**GATA-type transcription activator N-terminal domain-containing protein (At3g56290), Arabidopsis thaliana**

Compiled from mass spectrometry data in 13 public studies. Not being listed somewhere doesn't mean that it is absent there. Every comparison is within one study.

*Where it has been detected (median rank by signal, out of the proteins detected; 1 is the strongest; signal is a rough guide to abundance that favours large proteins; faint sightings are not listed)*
leaf; rank 1400 of 3300 (2 studies, 1400 to 1500)
rosette; rank 2000 of 4000 (2 studies, 1400 to 2700)
seedling; rank 3000 of 5000 (5 studies, 1600 to 3000)

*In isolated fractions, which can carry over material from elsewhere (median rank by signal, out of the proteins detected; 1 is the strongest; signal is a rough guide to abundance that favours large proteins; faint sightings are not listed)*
shoot, thylakoids; rank 490 of 2600 (1 study)

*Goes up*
combined high light and chilling stress (72 h) vs control conditions, in Col-0, in rosette leaves of Arabidopsis thaliana Col-0 plants: 1.9x (n=3)
cold (5 °C, 7 days) at low light vs 20 °C at standard light, both with dexamethasone, in leaves of hydroponically grown Arabidopsis thaliana plants carrying dexamethasone-inducible Agrobacterium ipt (DEX:IPT): 2.4x
48 h white light vs 0 h (etiolated), in whole seedlings of Arabidopsis thaliana Col-0 grown 3 days in the dark: 3.3x (n=3)
72 h white light vs 0 h (etiolated), in whole seedlings of Arabidopsis thaliana Col-0 grown 3 days in the dark: 2.9x (n=3)
96 h white light vs 0 h (etiolated), in whole seedlings of Arabidopsis thaliana Col-0 grown 3 days in the dark: 5.1x (n=3)
light-grown vs dark-grown, in Arabidopsis thaliana cell suspension cultures: quantified only in light (n=4)